**rpmA – 50S ribosomal protein L27, Acinetobacter baumannii**

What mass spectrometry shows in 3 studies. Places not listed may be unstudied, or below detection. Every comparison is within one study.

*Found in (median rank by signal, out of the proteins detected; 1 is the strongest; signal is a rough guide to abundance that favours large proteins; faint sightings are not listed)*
cultured cells	rank 260 of 1800 (3 studies, 230 to 280)

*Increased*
Acinetobacter baumannii ATCC 19606 cells; xanthocillin X vs DMSO: 1.6× (n=4)
cultured Acinetobacter baumannii multi-drug resistant environmental strain AB472 cells grown in LB broth; lyophilized vs flash-frozen cell pellets before bead-beating: 1.7× (n=5)